**BP3776 (MttA/Hcf106 family protein), Bordetella pertussis [Q7VSY3]**

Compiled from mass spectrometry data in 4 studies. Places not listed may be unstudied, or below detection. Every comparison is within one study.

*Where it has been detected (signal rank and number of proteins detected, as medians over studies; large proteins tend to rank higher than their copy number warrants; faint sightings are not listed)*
- cultured cells | #620 of 1500 (4 studies, 220 to 940)

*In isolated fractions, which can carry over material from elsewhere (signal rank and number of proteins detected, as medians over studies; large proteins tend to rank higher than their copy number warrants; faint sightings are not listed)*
- cultured cells, culture medium | #210 of 710 (1 study)

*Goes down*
- Bordetella pertussis Tohama I cultured in Steiner-Scholte medium; hfq deletion vs wild type, both in iron-replete medium: quantified only in WT iron-replete (n=4)
- Bordetella pertussis Tohama I cultured in Steiner-Scholte medium; hfq deletion vs wild type, both in iron-depleted medium: quantified only in WT iron-depleted (n=4)
- Bordetella pertussis Tohama I cultured in Steiner-Scholte medium; iron-depleted vs iron-replete medium, wild type: 2.2× (n=4)